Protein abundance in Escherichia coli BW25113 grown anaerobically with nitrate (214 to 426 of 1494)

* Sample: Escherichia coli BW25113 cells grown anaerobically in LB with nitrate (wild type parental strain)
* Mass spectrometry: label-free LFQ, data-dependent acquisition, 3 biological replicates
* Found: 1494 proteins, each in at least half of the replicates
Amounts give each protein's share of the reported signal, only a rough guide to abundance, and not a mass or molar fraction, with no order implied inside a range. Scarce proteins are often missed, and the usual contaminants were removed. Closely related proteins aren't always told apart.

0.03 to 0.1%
* accA, Acetyl-coenzyme A carboxylase carboxyl transferase subunit alpha
* accC, Biotin carboxylase
* accD, Acetyl-coenzyme A carboxylase carboxyl transferase subunit beta
* ahpF, Alkyl hydroperoxide reductase subunit F
* aldA, Lactaldehyde dehydrogenase
* argS, Arginine--tRNA ligase
* aroK, Shikimate kinase 1
* artI, Putative ABC transporter arginine-binding protein 2
* bcp, Peroxiredoxin Bcp
* bfr, Bacterioferritin
* bioD2, ATP-dependent dethiobiotin synthetase BioD 2
* cbpA, Curved DNA-binding protein
* cdd, Cytidine deaminase
* clpA, ATP-dependent Clp protease ATP-binding subunit ClpA
* clpP, ATP-dependent Clp protease proteolytic subunit
* clpX, ATP-dependent Clp protease ATP-binding subunit ClpX
* cnoX, Chaperedoxin
* cpdB, 2',3'-cyclic-nucleotide 2'-phosphodiesterase/3'-nucleotidase
* crp, DNA-binding transcriptional dual regulator CRP
* cspA, Cold shock protein CspA
* csrA, Carbon storage regulator
* dadA, D-amino acid dehydrogenase
* dapA, 4-hydroxy-tetrahydrodipicolinate synthase
* ddlA, D-alanine--D-alanine ligase A
* deaD, ATP-dependent RNA helicase DeaD
* degP, Periplasmic serine endoprotease DegP
* deoA, Thymidine phosphorylase
* dhaM, PEP-dependent dihydroxyacetone kinase, phosphoryl donor subunit DhaM
* dkgA, Methylglyoxal reductase DkgA
* dksA, RNA polymerase-binding transcription factor DksA
* dnaJ, Chaperone protein DnaJ
* dsdA, D-serine dehydratase
* eco, Ecotin
* efp, Elongation factor P
* elaB, Protein ElaB
* elbB, Glyoxalase ElbB
* fabD, Malonyl CoA-acyl carrier protein transacylase
* fabF, 3-oxoacyl-[acyl-carrier-protein] synthase 2
* fabG, 3-oxoacyl-[acyl-carrier-protein] reductase FabG
* fabH, Beta-ketoacyl-[acyl-carrier-protein] synthase III
* fabZ, 3-hydroxyacyl-[acyl-carrier-protein] dehydratase FabZ
* fklB, FKBP-type 22 kDa peptidyl-prolyl cis-trans isomerase
* fkpA, FKBP-type peptidyl-prolyl cis-trans isomerase FkpA
* fliC, Flagellin
* frdA, Fumarate reductase flavoprotein subunit
* frmA, S-(hydroxymethyl)glutathione dehydrogenase
* ftnA, Bacterial non-heme ferritin
* ftsH, ATP-dependent zinc metalloprotease FtsH
* fucI, L-fucose isomerase
* fumA, Fumarate hydratase class I, aerobic
* gabD, Succinate-semialdehyde dehydrogenase [NADP(+)] GabD
* gadC, Glutamate/gamma-aminobutyrate antiporter
* galU, UTP--glucose-1-phosphate uridylyltransferase
* gatA, PTS system galactitol-specific EIIA component
* gatD, Galactitol 1-phosphate 5-dehydrogenase
* gcvP, Glycine dehydrogenase (decarboxylating)
* gcvT, Aminomethyltransferase
* gldA, Glycerol dehydrogenase
* glf, UDP-galactopyranose mutase
* glmM, Phosphoglucosamine mutase
* glmS, Glutamine--fructose-6-phosphate aminotransferase [isomerizing]
* glnA, Glutamine synthetase
* glnS, Glutamine--tRNA ligase
* glpB, Anaerobic glycerol-3-phosphate dehydrogenase subunit B
* glpD, Aerobic glycerol-3-phosphate dehydrogenase
* glpT, Glycerol-3-phosphate transporter
* glsA1, Glutaminase 1
* glyQ, Glycine--tRNA ligase alpha subunit
* gmhA, Phosphoheptose isomerase
* gor, Glutathione reductase
* greA, Transcription elongation factor GreA
* grxB, Glutaredoxin 2
* grxD, Glutaredoxin 4
* guaA, GMP synthase [glutamine-hydrolyzing]
* guaB, Inosine-5'-monophosphate dehydrogenase
* gyrB, DNA gyrase subunit B
* hchA, Protein/nucleic acid deglycase 1
* hdhA, 7alpha-hydroxysteroid dehydrogenase
* hemB, Delta-aminolevulinic acid dehydratase
* hisS, Histidine--tRNA ligase
* hrpA, ATP-dependent RNA helicase HrpA
* hscA, Chaperone protein HscA
* hsdM, Type I restriction enzyme EcoKI methylase subunit
* hybC, Hydrogenase-2 large chain
* ihfB, Integration host factor subunit beta
* infA, Translation initiation factor IF-1
* ispG, 4-hydroxy-3-methylbut-2-en-1-yl diphosphate synthase (flavodoxin)
* kbl, 2-amino-3-ketobutyrate coenzyme A ligase
* kbp, Potassium binding protein Kbp
* kdsA, 2-dehydro-3-deoxyphosphooctonate aldolase
* lepA, Elongation factor 4
* lpp, Major outer membrane lipoprotein Lpp
* luxS, S-ribosylhomocysteine lyase
* maeA, NAD-dependent malic enzyme
* malP, Maltodextrin phosphorylase
* maoP, Macrodomain Ori protein
* map, Methionine aminopeptidase
* mdoG, Glucans biosynthesis protein G
* menB, 1,4-dihydroxy-2-naphthoyl-CoA synthase
* mglB, D-galactose/methyl-galactoside binding periplasmic protein MglB
* minD, Septum site-determining protein MinD
* modA, Molybdate-binding protein ModA
* moeA, Molybdopterin molybdenumtransferase
* mreB, Cell shape-determining protein MreB
* mrp, Iron-sulfur cluster carrier protein
* mtnN, 5'-methylthioadenosine/S-adenosylhomocysteine nucleosidase
* nadE, NH(3)-dependent NAD(+) synthetase
* nagB, Glucosamine-6-phosphate deaminase
* nanE, Putative N-acetylmannosamine-6-phosphate 2-epimerase
* napA, Periplasmic nitrate reductase
* narL, Nitrate/nitrite response regulator protein NarL
* nfsB, Oxygen-insensitive NAD(P)H nitroreductase
* nrdD, Anaerobic ribonucleoside-triphosphate reductase
* nuoC, NADH-quinone oxidoreductase subunit C/D
* nuoG, NADH-quinone oxidoreductase subunit G
* nusG, Transcription termination/antitermination protein NusG
* ompR, DNA-binding dual transcriptional regulator OmpR
* osmE, Osmotically-inducible putative lipoprotein OsmE
* pdxJ, Pyridoxine 5'-phosphate synthase
* pepA, Cytosol aminopeptidase
* pepP, Xaa-Pro aminopeptidase
* pepQ, Xaa-Pro dipeptidase
* pepT, Peptidase T
* pfkA, ATP-dependent 6-phosphofructokinase isozyme 1
* pfkB, ATP-dependent 6-phosphofructokinase isozyme 2
* pgl, 6-phosphogluconolactonase
* pgm, Phosphoglucomutase
* polA, DNA polymerase I
* poxB, Pyruvate dehydrogenase [ubiquinone]
* ppa, Inorganic pyrophosphatase
* ppc, Phosphoenolpyruvate carboxylase
* preT, NAD-dependent dihydropyrimidine dehydrogenase subunit PreT
* prfB, Peptide chain release factor RF2
* prlC, Oligopeptidase A
* proQ, RNA chaperone ProQ
* prs, Ribose-phosphate pyrophosphokinase
* pspE, Thiosulfate sulfurtransferase PspE
* ptsH, Phosphocarrier protein HPr
* rapA, RNA polymerase-associated protein RapA
* ratB, UPF0125 protein RatB
* recA, Protein RecA
* rfbA, Glucose-1-phosphate thymidylyltransferase 1
* rfbB, dTDP-glucose 4,6-dehydratase 1
* ribE, 6,7-dimethyl-8-ribityllumazine synthase
* rnb, Exoribonuclease 2
* rne, Ribonuclease E
* rnr, Ribonuclease R
* rpiA, Ribose-5-phosphate isomerase A
* rpmF, Large ribosomal subunit protein bL32
* rpmH, Large ribosomal subunit protein bL34
* rpoD, RNA polymerase sigma factor RpoD
* rpoZ, DNA-directed RNA polymerase subunit omega
* sdhA, Succinate dehydrogenase flavoprotein subunit
* secA, Protein translocase subunit SecA
* secB, Protein-export protein SecB
* serC, Phosphoserine aminotransferase
* slyD, FKBP-type peptidyl-prolyl cis-trans isomerase SlyD
* speA, Biosynthetic arginine decarboxylase
* spy, Periplasmic chaperone Spy
* sra, Stationary-phase-induced ribosome-associated protein
* sspA, Stringent starvation protein A
* stpA, DNA-binding protein StpA
* sucA, 2-oxoglutarate dehydrogenase E1 component
* sucD, Succinate--CoA ligase [ADP-forming] subunit alpha
* suhB, Nus factor SuhB
* surA, Chaperone SurA
* tcyJ, L-cystine-binding protein TcyJ
* tdh, L-threonine 3-dehydrogenase
* thrA, Bifunctional aspartokinase/homoserine dehydrogenase 1
* tktB, Transketolase 2
* topA, DNA topoisomerase 1
* treC, Trehalose-6-phosphate hydrolase
* trpS, Tryptophan--tRNA ligase
* trxB, Thioredoxin reductase
* tyrS, Tyrosine--tRNA ligase
* ucpA, Oxidoreductase UcpA
* uspA, Universal stress protein A
* uspE, Universal stress protein E
* uspG, Universal stress protein UP12
* uxaC, Uronate isomerase
* uxuA, Mannonate dehydratase
* yahK, Aldehyde reductase YahK
* yajQ, Nucleotide-binding protein YajQ
* ybeZ, PhoH-like protein
* ybgI, GTP cyclohydrolase 1 type 2 homolog
* ycfP, UPF0227 protein YcfP
* ychF, Ribosome-binding ATPase YchF
* ydeN, Uncharacterized sulfatase YdeN
* ydfG, NADP-dependent 3-hydroxy acid dehydrogenase YdfG
* ydgH, Protein YdgH
* yeaD, Putative glucose-6-phosphate 1-epimerase
* yeaG, Serine/threonine kinase YeaG
* yebC, Probable transcriptional regulatory protein YebC
* yegP, UPF0339 protein YegP
* yfbU, UPF0304 protein YfbU
* yfcZ, UPF0381 protein YfcZ
* yfeX, Dye-decolorizing peroxidase YfeX
* ygfZ, tRNA-modifying protein YgfZ
* yggE, Uncharacterized protein YggE
* yjbJ, UPF0337 protein YjbJ
* yqhD, NADPH-dependent aldehyde reductase YqhD
* zwf, Glucose-6-phosphate 1-dehydrogenase

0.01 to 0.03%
* cysS, Cysteine--tRNA ligase
* fdnH, Formate dehydrogenase, nitrate-inducible, iron-sulfur subunit
* ffh, Signal recognition particle protein
* fruB, Multiphosphoryl transfer protein
* ftsY, Signal recognition particle receptor FtsY
* hpt, Hypoxanthine phosphoribosyltransferase
* hslV, ATP-dependent protease subunit HslV
* mukB, Chromosome partition protein MukB
* nagA, N-acetylglucosamine-6-phosphate deacetylase
* uxaB, Altronate oxidoreductase
* yahO, Uncharacterized protein YahO